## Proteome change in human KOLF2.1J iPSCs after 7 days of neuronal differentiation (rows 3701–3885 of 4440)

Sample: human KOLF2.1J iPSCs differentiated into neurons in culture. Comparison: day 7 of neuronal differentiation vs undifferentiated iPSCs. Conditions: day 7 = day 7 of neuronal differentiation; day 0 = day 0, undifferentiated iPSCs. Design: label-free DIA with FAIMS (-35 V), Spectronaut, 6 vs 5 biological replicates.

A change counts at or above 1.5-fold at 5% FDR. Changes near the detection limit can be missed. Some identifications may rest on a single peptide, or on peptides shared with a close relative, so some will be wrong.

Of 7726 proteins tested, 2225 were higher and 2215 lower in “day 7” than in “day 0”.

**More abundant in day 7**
CCNL1 (Cyclin-L1)	1.8x, 6/6 agree, q=0.0004
ACAD8 (Isobutyryl-CoA dehydrogenase, mitochondrial)	1.8x, 6/6 agree, q=4e-06
PIP5K1C (Phosphatidylinositol 4-phosphate 5-kinase type-1 gamma)	1.8x, 6/6 agree, q=2e-06
RPTOR (Regulatory-associated protein of mTOR)	1.8x, 6/6 agree, q=1e-05
RMDN3 (Regulator of microtubule dynamics protein 3)	1.8x, 6/6 agree, q=3e-06
CNTROB (Centrobin)	1.8x, 6/6 agree, q=0.04
MCC (Colorectal mutant cancer protein)	1.8x, 6/6 agree, q=3e-05
VPS28 (Vacuolar protein sorting-associated protein 28 homolog)	1.8x, 6/6 agree, q=0.005
AASDHPPT (L-aminoadipate-semialdehyde dehydrogenase-phosphopantetheinyl transferase)	1.8x, 6/6 agree, q=0.0002
PCDHGB7 (Protocadherin gamma-B7)	1.8x, 6/6 agree, q=6e-05
MAP4K4 (non-specific serine/threonine protein kinase)	1.8x, 6/6 agree, q=1e-06
BCAT2 (Branched-chain-amino-acid aminotransferase, mitochondrial)	1.8x, 6/6 agree, q=2e-05
PACS1 (Phosphofurin acidic cluster sorting protein 1)	1.8x, 6/6 agree, q=3e-05
EXOC5 (Exocyst complex component 5)	1.8x, 6/6 agree, q=3e-06
RAB24 (Ras-related protein Rab-24)	1.8x, 6/6 agree, q=0.007
RETREG3 (Reticulophagy regulator 3)	1.8x, 6/6 agree, q=2e-05
H2AZ1/H2AZ2 (Histone H2A.Z)	1.8x, 6/6 agree, q=0.005
CHD2 (Chromodomain-helicase-DNA-binding protein 2)	1.8x, 6/6 agree, q=3e-07
KIAA0930 (Uncharacterized protein KIAA0930)	1.8x, 6/6 agree, q=0.009
PPME1 (Protein phosphatase methylesterase 1)	1.8x, 6/6 agree, q=2e-05
TAF6L (TAF6-like RNA polymerase II p300/CBP-associated factor-associated factor 65 kDa subunit 6L)	1.8x, 6/6 agree, q=3e-05
FUCA1 (Tissue alpha-L-fucosidase)	1.8x, 6/6 agree, q=0.002
ZFY/ZFX (Zinc finger Y-chromosomal protein)	1.8x, 5/5 agree, q=0.02
SPTAN1 (Spectrin alpha chain, non-erythrocytic 1)	1.8x, 6/6 agree, q=2e-06
HDHD2 (Haloacid dehalogenase-like hydrolase domain-containing protein 2)	1.8x, 6/6 agree, q=0.01
ZBTB46 (Zinc finger and BTB domain-containing protein 46)	1.8x, 6/6 agree, q=0.006
GPR107 (Protein GPR107)	1.8x, 4/4 agree, q=0.03
DERL2 (Derlin-2)	1.8x, 6/6 agree, q=7e-06
RAP2C (Ras-related protein Rap-2c)	1.8x, 6/6 agree, q=0.002
ATP6V1H (V-type proton ATPase subunit H)	1.8x, 6/6 agree, q=0.001
LEMD2 (LEM domain-containing protein 2)	1.8x, 6/6 agree, q=3e-06
SLU7 (Pre-mRNA-splicing factor SLU7)	1.8x, 6/6 agree, q=0.0005
ZMPSTE24 (CAAX prenyl protease 1 homolog)	1.8x, 6/6 agree, q=0.02
SH3BP5L (SH3 domain-binding protein 5-like)	1.8x, 6/6 agree, q=0.003
DAGLB (Diacylglycerol lipase-beta)	1.8x, 6/6 agree, q=3e-06
TRAPPC10 (Trafficking protein particle complex subunit 10)	1.8x, 6/6 agree, q=0.005
KIF5A (Kinesin heavy chain isoform 5A)	1.8x, 6/6 agree, q=5e-06
CFAP20 (Cilia- and flagella-associated protein 20)	1.8x, 6/6 agree, q=3e-06
NSUN4 (5-cytosine rRNA methyltransferase NSUN4)	1.8x, 6/6 agree, q=0.0009
ZNF148 (Zinc finger protein 148)	1.8x, 5/5 agree, q=0.008
BRAF (Serine/threonine-protein kinase B-raf)	1.8x, 5/5 agree, q=0.008
RAC3 (Ras-related C3 botulinum toxin substrate 3)	1.8x, 6/6 agree, q=0.0007
ALYREF (THO complex subunit 4)	1.8x, 6/6 agree, q=5e-05
COX7A2L (Cytochrome c oxidase subunit 7A2-like, mitochondrial)	1.8x, 6/6 agree, q=0.0003
C19orf47 (Uncharacterized protein C19orf47)	1.8x, 6/6 agree, q=2e-05
GPAA1 (GPI-anchor transamidase component GPAA1)	1.8x, 6/6 agree, q=2e-06
NEIL2 (Endonuclease 8-like 2)	1.8x, 6/6 agree, q=0.0001
TERF2 (Telomeric repeat-binding factor 2)	1.8x, 6/6 agree, q=6e-05
SLC39A11 (Zinc transporter ZIP11)	1.8x, 6/6 agree, q=0.0008
MCCC1 (Methylcrotonoyl-CoA carboxylase subunit alpha, mitochondrial)	1.8x, 6/6 agree, q=0.0002
RPP21	1.8x, 6/6 agree, q=0.002
RO60 (RNA-binding protein RO60)	1.8x, 6/6 agree, q=5e-05
UBQLN2 (Ubiquilin-2)	1.8x, 6/6 agree, q=0.0006
AIFM1 (Apoptosis-inducing factor 1, mitochondrial)	1.7x, 6/6 agree, q=5e-06
RER1 (Protein RER1)	1.7x, 6/6 agree, q=0.05
ABCD1 (ATP-binding cassette sub-family D member 1)	1.7x, 6/6 agree, q=0.0008
LZTR1 (Leucine-zipper-like transcriptional regulator 1)	1.7x, 6/6 agree, q=0.004
BNIP1 (Vesicle transport protein SEC20)	1.7x, 6/6 agree, q=8e-07
HMGB2 (High mobility group protein B2)	1.7x, 6/6 agree, q=5e-05
CSRNP2 (Cysteine/serine-rich nuclear protein 2)	1.7x, 6/6 agree, q=0.01
SDSL (Serine dehydratase-like)	1.7x, 6/6 agree, q=0.04
CRIP2 (Cysteine-rich protein 2)	1.7x, 6/6 agree, q=0.02
DYNLL1/DYNLL2 (Dynein light chain 1, cytoplasmic)	1.7x, 6/6 agree, q=0.03
SUZ12 (Polycomb protein SUZ12)	1.7x, 6/6 agree, q=6e-06
ZNF91 (Zinc finger protein 91)	1.7x, 6/6 agree, q=0.002
ALG5 (Dolichyl-phosphate beta-glucosyltransferase)	1.7x, 6/6 agree, q=1e-06
GET1-SH3BGR (Guided entry of tail-anchored proteins factor 1)	1.7x, 6/6 agree, q=0.0005
BPHL (Serine hydrolase BPHL)	1.7x, 6/6 agree, q=0.002
SLAIN2 (SLAIN motif-containing protein 2)	1.7x, 6/6 agree, q=3e-05
PCNX3 (Pecanex-like protein 3)	1.7x, 6/6 agree, q=0.007
ATM (Serine-protein kinase ATM)	1.7x, 6/6 agree, q=6e-05
SLC37A4 (Glucose-6-phosphate exchanger SLC37A4)	1.7x, 4/4 agree, q=0.04
TAF5L (TAF5-like RNA polymerase II p300/CBP-associated factor-associated factor 65 kDa subunit 5L)	1.7x, 6/6 agree, q=0.004
CEP85 (Centrosomal protein of 85 kDa)	1.7x, 6/6 agree, q=0.003
ASTN1 (Astrotactin-1)	1.7x, 6/6 agree, q=0.002
DNAJC11 (DnaJ homolog subfamily C member 11)	1.7x, 6/6 agree, q=1e-06
GRB2 (Growth factor receptor-bound protein 2)	1.7x, 6/6 agree, q=6e-06
PHF14 (PHD finger protein 14)	1.7x, 6/6 agree, q=4e-07
FAM20B (Glycosaminoglycan xylosylkinase)	1.7x, 6/6 agree, q=7e-06
VCPKMT (Protein N-lysine methyltransferase METTL21D)	1.7x, 5/5 agree, q=0.0004
RASSF2 (Ras association domain-containing protein 2)	1.7x, 6/6 agree, q=9e-06
MTMR1 (Phosphatidylinositol-3-phosphate phosphatase MTMR1)	1.7x, 6/6 agree, q=7e-07
KDM5B (Lysine-specific demethylase 5B)	1.7x, 6/6 agree, q=2e-06
PIGQ (Phosphatidylinositol N-acetylglucosaminyltransferase subunit Q)	1.7x, 6/6 agree, q=0.0002
TBC1D16 (TBC1 domain family member 16)	1.7x, 6/6 agree, q=0.001
ARF5 (ADP-ribosylation factor 5)	1.7x, 6/6 agree, q=0.003
RETSAT (All-trans-retinol 13,14-reductase)	1.7x, 6/6 agree, q=0.0004
HTRA2 (Serine protease HTRA2, mitochondrial)	1.7x, 6/6 agree, q=0.009
PRPF40B (Pre-mRNA-processing factor 40 homolog B)	1.7x, 6/6 agree, q=0.0004
PPP6R2 (Protein phosphatase 6 regulatory subunit 2)	1.7x, 6/6 agree, q=0.0003
CLEC1A (C-type lectin domain family 1 member A)	1.7x, 6/6 agree, q=0.006
RABGEF1 (Rab5 GDP/GTP exchange factor)	1.7x, 6/6 agree, q=3e-05

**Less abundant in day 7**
DUS3L (tRNA-dihydrouridine(47) synthase [NAD(P)(+)]-like)	1.7x, 6/6 agree, q=0.0002
ALKBH2 (DNA oxidative demethylase ALKBH2)	1.7x, 2/2 agree, q=0.03
MMTAG2 (Multiple myeloma tumor-associated protein 2)	1.7x, 6/6 agree, q=0.01
FHDC1 (FH2 domain-containing protein 1)	1.7x, 6/6 agree, q=0.01
PGAM2 (Phosphoglycerate mutase 2)	1.7x, 6/6 agree, q=2e-06
RACK1 (Small ribosomal subunit protein RACK1)	1.7x, 6/6 agree, q=1e-07
NSMCE1 (Non-structural maintenance of chromosomes element 1 homolog)	1.7x, 5/5 agree, q=0.03
SRM (Spermidine synthase)	1.7x, 6/6 agree, q=0.002
EXOSC2 (Exosome complex component RRP4)	1.7x, 6/6 agree, q=3e-08
PUM1 (Pumilio homolog 1)	1.7x, 6/6 agree, q=0.0002
RPRD1A (Regulation of nuclear pre-mRNA domain-containing protein 1A)	1.7x, 6/6 agree, q=1e-05
EXOSC7 (Exosome complex component RRP42)	1.7x, 6/6 agree, q=1e-07
LSM12 (Protein LSM12)	1.7x, 6/6 agree, q=1e-06
LTA4H (Leukotriene A-4 hydrolase)	1.7x, 6/6 agree, q=4e-08
PEX1 (Peroxisomal ATPase PEX1)	1.7x, 6/6 agree, q=0.0004
DUS1L (tRNA-dihydrouridine(16/17) synthase [NAD(P)(+)]-like)	1.7x, 6/6 agree, q=0.01
FAF1 (FAS-associated factor 1)	1.7x, 6/6 agree, q=0.0002
BMP2K (BMP-2-inducible protein kinase)	1.7x, 3/3 agree, q=0.04
SLC27A3 (Long-chain fatty acid transport protein 3)	1.7x, 6/6 agree, q=0.002
SLC16A1 (Monocarboxylate transporter 1)	1.7x, 6/6 agree, q=0.0001
PTK7 (Inactive tyrosine-protein kinase 7)	1.7x, 6/6 agree, q=4e-05
ALKBH3 (Alpha-ketoglutarate-dependent dioxygenase alkB homolog 3)	1.7x, 4/4 agree, q=0.0009
PDCL3 (Phosducin-like protein 3)	1.7x, 6/6 agree, q=8e-05
PEX3 (Peroxisomal biogenesis factor 3)	1.7x, 6/6 agree, q=0.0001
CHD8 (Chromodomain-helicase-DNA-binding protein 8)	1.7x, 6/6 agree, q=1e-05
UST (Uronyl 2-sulfotransferase)	1.7x, 5/5 agree, q=0.003
UBAC2 (Ubiquitin-associated domain-containing protein 2)	1.7x, 6/6 agree, q=3e-06
DDX23 (Probable ATP-dependent RNA helicase DDX23)	1.7x, 6/6 agree, q=0.002
FOXO4 (Forkhead box protein O4)	1.7x, 4/4 agree, q=0.002
UBE2K (Ubiquitin-conjugating enzyme E2 K)	1.7x, 6/6 agree, q=0.0001
BRD2 (Bromodomain-containing protein 2)	1.7x, 6/6 agree, q=0.0004
BABAM1 (BRISC and BRCA1-A complex member 1)	1.7x, 6/6 agree, q=6e-06
TUSC2 (Tumor suppressor candidate 2)	1.7x, 6/6 agree, q=0.005
ARMT1 (Damage-control phosphatase ARMT1)	1.7x, 6/6 agree, q=0.04
PDCD10 (Programmed cell death protein 10)	1.7x, 5/6 agree, q=0.02
STAG2 (Cohesin subunit SA-2)	1.7x, 6/6 agree, q=0.0002
CRLF3 (Cytokine receptor-like factor 3)	1.7x, 6/6 agree, q=6e-06
TANGO6 (Transport and Golgi organization protein 6 homolog)	1.7x, 6/6 agree, q=0.0003
WAC (WW domain-containing adapter protein with coiled-coil)	1.7x, 5/6 agree, q=0.02
PMM2 (Phosphomannomutase 2)	1.7x, 6/6 agree, q=0.0002
TOP3B (DNA topoisomerase 3-beta-1)	1.7x, 6/6 agree, q=1e-06
CSPG4 (Chondroitin sulfate proteoglycan 4)	1.7x, 2/2 agree, q=0.03
ADCY3 (Adenylate cyclase type 3)	1.7x, 3/3 agree, q=0.04
XPO1 (Exportin-1)	1.7x, 6/6 agree, q=0.0002
IFT122 (Intraflagellar transport protein 122 homolog)	1.7x, 4/5 agree, q=0.03
SMARCAL1 (SWI/SNF-related matrix-associated actin-dependent regulator of chromatin subfamily A-like protein 1)	1.7x, 6/6 agree, q=0.04
ZBTB43 (Zinc finger and BTB domain-containing protein 43)	1.7x, 5/5 agree, q=0.02
PET100 (Protein PET100 homolog, mitochondrial)	1.7x, 5/5 agree, q=0.04
STX6 (Syntaxin-6)	1.7x, 6/6 agree, q=2e-06
FAM3C (Protein FAM3C)	1.7x, 6/6 agree, q=0.001
SETD9 (SET domain-containing protein 9)	1.7x, 3/3 agree, q=0.005
ENAH (Protein enabled homolog)	1.7x, 6/6 agree, q=0.002
QSOX2 (Sulfhydryl oxidase 2)	1.7x, 6/6 agree, q=0.01
WNK3 (Serine/threonine-protein kinase WNK3)	1.7x, 6/6 agree, q=2e-05
TRAFD1 (TRAF-type zinc finger domain-containing protein 1)	1.7x, 6/6 agree, q=0.003
C1QBP (Complement component 1 Q subcomponent-binding protein, mitochondrial)	1.7x, 6/6 agree, q=0.0003
DDX31	1.7x, 6/6 agree, q=3e-06
SLC44A1 (Choline transporter-like protein 1)	1.7x, 6/6 agree, q=0.0002
SLC12A4 (Solute carrier family 12 member 4)	1.7x, 6/6 agree, q=0.001
TOE1 (Target of EGR1 protein 1)	1.7x, 6/6 agree, q=6e-05
NUDCD2 (NudC domain-containing protein 2)	1.7x, 6/6 agree, q=0.0006
NPRL3 (GATOR1 complex protein NPRL3)	1.7x, 6/6 agree, q=0.007
SCARF2 (Scavenger receptor class F member 2)	1.7x, 3/3 agree, q=0.05
HUS1 (Checkpoint protein HUS1)	1.7x, 6/6 agree, q=0.001
AHSA1 (Activator of 90 kDa heat shock protein ATPase homolog 1)	1.7x, 6/6 agree, q=7e-08
KBTBD7 (Kelch repeat and BTB domain-containing protein 7)	1.7x, 5/5 agree, q=0.0005
ARMCX5 (Armadillo repeat-containing X-linked protein 5)	1.7x, 6/6 agree, q=0.002
PGP (Glycerol-3-phosphate phosphatase)	1.7x, 6/6 agree, q=2e-05
TASOR2 (Protein TASOR 2)	1.7x, 6/6 agree, q=0.001
SETD3 (Actin-histidine N-methyltransferase)	1.7x, 6/6 agree, q=3e-06
CNDP2 (Cytosolic non-specific dipeptidase)	1.7x, 6/6 agree, q=9e-06
FAM117B (Protein FAM117B)	1.7x, 6/6 agree, q=0.0008
QTRT1 (Queuine tRNA-ribosyltransferase catalytic subunit 1)	1.7x, 6/6 agree, q=4e-07
EHMT2 ([histone H3]-lysine(9) N-methyltransferase)	1.7x, 6/6 agree, q=3e-06
TBC1D22B (TBC1 domain family member 22B)	1.7x, 5/6 agree, q=0.006
FAT1 (Protocadherin Fat 1)	1.7x, 6/6 agree, q=0.0005
USP8 (Ubiquitin carboxyl-terminal hydrolase 8)	1.7x, 6/6 agree, q=6e-06
REXO4 (RNA exonuclease 4)	1.7x, 6/6 agree, q=2e-06
IARS1 (Isoleucine--tRNA ligase, cytoplasmic)	1.7x, 6/6 agree, q=3e-06
RPL10A (Large ribosomal subunit protein uL1)	1.7x, 6/6 agree, q=0.01
UBE2Z (Ubiquitin-conjugating enzyme E2 Z)	1.7x, 6/6 agree, q=0.002
FARSB (Phenylalanine--tRNA ligase beta subunit)	1.7x, 6/6 agree, q=3e-07
TTC9 (Tetratricopeptide repeat protein 9A)	1.7x, 6/6 agree, q=0.008
FARSA (Phenylalanine--tRNA ligase alpha subunit)	1.7x, 6/6 agree, q=1e-07
GALNT2 (Polypeptide N-acetylgalactosaminyltransferase 2)	1.7x, 6/6 agree, q=2e-05
PPP2R1B (Serine/threonine-protein phosphatase 2A 65 kDa regulatory subunit A beta isoform)	1.7x, 6/6 agree, q=0.0003
ZPR1 (Zinc finger protein ZPR1)	1.7x, 6/6 agree, q=0.0001
QPCTL (Glutaminyl-peptide cyclotransferase-like protein)	1.7x, 6/6 agree, q=0.003
DCAF1 (DDB1- and CUL4-associated factor 1)	1.7x, 6/6 agree, q=1e-05
GOLGA5 (Golgin subfamily A member 5)	1.7x, 6/6 agree, q=0.001
HSPH1 (Heat shock protein 105 kDa)	1.7x, 6/6 agree, q=9e-06
ARHGEF40 (Rho guanine nucleotide exchange factor 40)	1.7x, 6/6 agree, q=1e-05
ERMP1 (Endoplasmic reticulum metallopeptidase 1)	1.7x, 6/6 agree, q=3e-07